## Homo sapiens CLN6 (Ceroid-lipofuscinosis neuronal protein 6) (entries 1 to 156 of 313)

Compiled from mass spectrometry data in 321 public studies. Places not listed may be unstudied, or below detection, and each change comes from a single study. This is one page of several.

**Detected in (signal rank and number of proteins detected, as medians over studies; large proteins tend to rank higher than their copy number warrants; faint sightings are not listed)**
* jejunal enteroids	rank 510 of 6700 (1 study)
* T-REx-293 cells	rank 1200 of 8900 (1 study)
* jejunal mucosa	rank 1200 of 6400 (1 study)
* SCaBER cells	rank 1400 of 5400 (1 study)
* chronic lymphocytic leukemia cells	rank 1300 of 3600 (2 studies, 620 to 1900)
* LPS141 cells	rank 2000 of 8200 (1 study)
* A549-ACE2 cells (Homo sapiens with Severe acute respiratory syndrome-related coronavirus)	rank 1700 of 5700 (1 study)
* Calu-3 cells (Homo sapiens with Severe acute respiratory syndrome coronavirus 2)	rank 2000 of 7400 (3 studies, 670 to 4800)
* HEK293T cells (Homo sapiens with Severe acute respiratory syndrome coronavirus 2)	rank 1700 of 5200 (1 study)
* 3D bone model	rank 1400 of 3300 (1 study)
* A549-ACE2 cells	rank 1900 of 5700 (1 study)
* A549-ACE2 cells (Homo sapiens with Severe acute respiratory syndrome coronavirus 2)	rank 1900 of 5700 (1 study)
* MV4-11 cells	rank 2100 of 6700 (3 studies, 1500 to 3400)
* OV231 cells	rank 2200 of 7200 (1 study)
* monocytes	rank 1400 of 2800 (1 study)
* BT-20 cells	rank 1700 of 4000 (1 study)
* SK-MEL-147 cells	rank 2400 of 8000 (1 study)
* U251 cells	rank 2100 of 5700 (2 studies, 1900 to 2300)
* Ishikawa cells	rank 1800 of 3900 (1 study)
* monocytes (Homo sapiens with Zika virus)	rank 1500 of 2800 (1 study)
* VCaP cells	rank 2200 of 6300 (2 studies, 1900 to 2500)
* QBI-293 cells	rank 2400 of 7000 (1 study)
* MOLM-13 cells	rank 2200 of 5800 (2 studies, 1600 to 2800)
* monocyte-derived macrophages	rank 2200 of 5700 (5 studies, 1200 to 2900)
* NUGC-4 cells	rank 1400 of 2300 (1 study)
* SK-N-BE(2)-C cells	rank 2000 of 4700 (1 study)
* MM.1S cells	rank 2200 of 5400 (5 studies, 1300 to 4600)
* bile duct	rank 2100 of 4600 (1 study)
* microglia	rank 2600 of 7200 (1 study)
* Jurkat cells	rank 2700 of 7900 (4 studies, 1100 to 3500)
* SK-MEL-2 cells	rank 2800 of 8000 (1 study)
* jejunal enterocytes	rank 2400 of 6200 (1 study)
* glioma stem cells	rank 2600 of 7000 (1 study)
* MCF7 cells	rank 2700 of 7200 (9 studies, middle half 2200 to 3800)
* H460 cells	rank 2600 of 6500 (1 study)
* peripheral blood AML blasts	rank 2400 of 5500 (1 study)
* NCI-H2030 cells	rank 2600 of 6500 (2 studies, 2500 to 2700)
* OPM-2 cells	rank 2900 of 8100 (1 study)
* IMR-32 cells	rank 1800 of 3200 (1 study)
* U2OS cells	rank 2900 of 7700 (4 studies, 1600 to 3900)
* A549 cells	rank 2800 of 7200 (11 studies, middle half 2700 to 3900)
* BE(2)-C cells	rank 2900 of 7400 (1 study)
* OVCAR-3 cells	rank 3100 of 8700 (2 studies, 2800 to 3400)
* UPMD2 cells	rank 1900 of 3200 (1 study)
* peripheral blood leukemia cells	rank 2500 of 5500 (1 study)
* HEK293T cells	rank 2600 of 6000 (20 studies, middle half 2200 to 3400)
* MCF10A cells	rank 3000 of 7400 (3 studies, 2600 to 4400)
* diffuse intrinsic pontine glioma cells	rank 2200 of 3800 (1 study)
* EBC-1 cells	rank 3000 of 7100 (1 study)
* RH36 cells	rank 2300 of 4300 (1 study)
* Merkel cell carcinoma xenograft tumor (Homo sapiens with Mus musculus)	rank 3600 of 11000 (1 study)
* HT-29 cells	rank 3200 of 8300 (4 studies, 890 to 4100)
* lymphoma cell lines	rank 3400 of 9100 (1 study)
* THP-1 cells (Homo sapiens with Mycobacterium marinum)	rank 2000 of 3100 (1 study)
* DLD-1 cells	rank 3200 of 7800 (4 studies, 1900 to 5100)
* peripheral blood leukocytes	rank 2300 of 4100 (1 study)
* liver	rank 2600 of 5100 (3 studies, 1900 to 3400)
* HFF-1 cells	rank 2900 of 6500 (2 studies, 1900 to 4000)
* acute myeloid leukemia cells	rank 2400 of 4300 (1 study)
* glioblastoma	rank 3300 of 8300 (2 studies, 3300 to 3400)
* LS180 cells	rank 3800 of 11000 (1 study)
* CD4+ T cells	rank 3200 of 7700 (1 study)
* induced pluripotent stem cells	rank 3200 of 7600 (8 studies, middle half 2500 to 3400)
* Calu-3 cells	rank 3200 of 7400 (2 studies, 1900 to 4500)
* A549 cells (Homo sapiens with Human adenovirus C serotype 5)	rank 2800 of 5600 (1 study)
* NCI-H292 cells	rank 2900 of 6000 (1 study)
* bladder cancer cell lines	rank 2600 of 4900 (1 study)
* colon organoids	rank 3300 of 7500 (1 study)
* RD cells	rank 3400 of 7700 (2 studies, 3000 to 3700)
* Kasumi-1 cells	rank 2800 of 5200 (2 studies, 1700 to 3900)
* skin tumor	rank 3100 of 6500 (1 study)
* kidney endothelial cells	rank 3600 of 8500 (1 study)
* 22Rv1 cells	rank 3000 of 6000 (2 studies, 2700 to 3400)
* PEO1 cells	rank 3100 of 6300 (1 study)
* skin organoid epidermis	rank 3300 of 7100 (1 study)
* ML-2 cells	rank 3000 of 5800 (1 study)
* SK-MEL-28 cells	rank 3400 of 7000 (2 studies, 2100 to 4700)
* brain endothelial cells	rank 3700 of 8500 (1 study)
* HEK293 cells	rank 3400 of 7000 (24 studies, middle half 2800 to 4100)
* lung endothelial cells	rank 3700 of 8500 (1 study)
* HPAF-II cells	rank 2900 of 4900 (1 study)
* lung microvascular endothelial cells	rank 2800 of 4600 (1 study)
* Capan-2 cells	rank 2900 of 4900 (1 study)
* A549 cells (Homo sapiens with Severe acute respiratory syndrome coronavirus 2)	rank 3100 of 5500 (2 studies, 1300 to 4800)
* U-87 MG cells	rank 2900 of 4900 (2 studies, 700 to 5100)
* EGI-1 cells	rank 3100 of 5800 (1 study)
* OE33 cells	rank 3100 of 5500 (1 study)
* iPSC-derived cardiac cells	rank 3500 of 6800 (1 study)
* NT2-D1 cells	rank 2900 of 4800 (1 study)
* MUTZ-3 cells	rank 2700 of 4200 (1 study)
* 1321N1 cells	rank 4400 of 11000 (1 study)
* HAP1 cells	rank 3600 of 7100 (5 studies, 2500 to 4700)
* MEG-01 cells	rank 3700 of 7300 (2 studies, 2800 to 4500)
* OCI-AML3 cells	rank 3100 of 5200 (2 studies, 2300 to 3800)
* MDA-MB-231 cells	rank 3400 of 6200 (7 studies, 2200 to 6400)
* MIA PaCa-2 cells	rank 3600 of 6900 (2 studies)
* endothelial colony forming cells	rank 4000 of 8300 (1 study)
* SK-N-BE(2) cells	rank 3300 of 5600 (1 study)
* HL-60 cells	rank 3300 of 5500 (2 studies, 2900 to 3700)
* A2780 cells	rank 3100 of 4900 (1 study)
* cultured cancer cells	rank 4000 of 8300 (1 study)
* oral squamous cell carcinoma	rank 3000 of 4600 (1 study)
* prostate cancer organoids	rank 3700 of 7100 (1 study)
* prostate cancer cells	rank 4000 of 8400 (2 studies, 3200 to 4800)
* HUVEC	rank 4200 of 8900 (2 studies, 3700 to 4600)
* THP-1 cells	rank 3500 of 6100 (6 studies, 2600 to 3800)
* SaOS-2 cells	rank 3700 of 7000 (1 study)
* LNCaP cells	rank 3500 of 6300 (2 studies, 3100 to 3900)
* U937 cells	rank 3200 of 5400 (2 studies, 3200 to 3300)
* HPNE cells	rank 3100 of 4900 (1 study)
* SUM159PT cells	rank 3300 of 5500 (1 study)
* aortic endothelial cells	rank 4200 of 8600 (1 study)
* organotypic epidermis	rank 3700 of 6700 (1 study)
* HCT116 cells	rank 4000 of 7700 (6 studies, 3400 to 5600)
* SK-N-BE(2) cells (Homo sapiens with Human alphaherpesvirus 3)	rank 3400 of 5600 (1 study)
* liver endothelial cells	rank 4100 of 8400 (1 study)
* HaCaT cells	rank 4300 of 9000 (2 studies, 3700 to 4900)
* hESC-derived organoids	rank 3800 of 7200 (1 study)
* PSN1 cells	rank 4300 of 8900 (1 study)
* THP-1 macrophages	rank 3200 of 4800 (4 studies, 1700 to 3300)
* iPSC-derived cardiomyocyte differentiation culture	rank 3000 of 4400 (1 study)
* Ramos cells	rank 3800 of 6800 (1 study)
* LS174T cells	rank 3500 of 6000 (1 study)
* LGG275 astrocytoma cells	rank 3300 of 5300 (1 study)
* SK-OV-3 cells	rank 3200 of 4800 (1 study)
* NCI-H1975 cells	rank 4100 of 7900 (1 study)
* iPSC-derived astrocytes	rank 3900 of 6900 (2 studies, 3000 to 4700)
* blood outgrowth endothelial cells	rank 4300 of 8300 (1 study)
* embryonic stem cells	rank 3900 of 6900 (3 studies, 1900 to 5900)
* A549 cells (Homo sapiens with Influenza A virus)	rank 3500 of 5600 (1 study)
* enteroids	rank 3700 of 6300 (1 study)
* AML blasts	rank 3300 of 5000 (1 study)
* PNT1A cells	rank 3500 of 5300 (1 study)
* LM3 cells	rank 3500 of 5300 (1 study)
* neutrophils	rank 3400 of 5000 (1 study)
* iPSC-derived macrophages	rank 3900 of 6400 (2 studies, 2000 to 5700)
* IGROV1 cells	rank 3500 of 5200 (1 study)
* intestinal organoid monolayers (Homo sapiens with microbial community)	rank 3800 of 6300 (1 study)
* lentoid bodies	rank 4500 of 8700 (1 study)
* HepG2 cells	rank 4400 of 7900 (6 studies, 3300 to 5500)
* KG-1 cells	rank 3800 of 6000 (1 study)
* A549 cells (Homo sapiens with Influenza B virus)	rank 3600 of 5300 (1 study)
* ovarian tumor	rank 4700 of 8900 (1 study)
* RKO cells	rank 4200 of 7300 (2 studies, 4200 to 4300)
* BLM cells	rank 4400 of 7700 (1 study)
* PLB-985 cells	rank 3800 of 5900 (1 study)
* SW480 cells	rank 4500 of 7900 (5 studies, 1900 to 5400)
* A431 cells	rank 4500 of 8000 (2 studies, 3400 to 5600)
* PANC-1 cells	rank 4500 of 8200 (2 studies, 3700 to 5400)
* cardiac endothelial cells	rank 4600 of 8400 (1 study)
* K562 cells	rank 4500 of 7600 (6 studies, 2300 to 5700)
* KG-1a cells	rank 4000 of 6000 (1 study)
* A673 cells	rank 4100 of 6300 (1 study)
* SW1463 cells	rank 4800 of 8600 (1 study)
* Mono-Mac-6 cells	rank 4000 of 6000 (1 study)
* HT-1080 cells	rank 4200 of 6400 (2 studies, 2300 to 6100)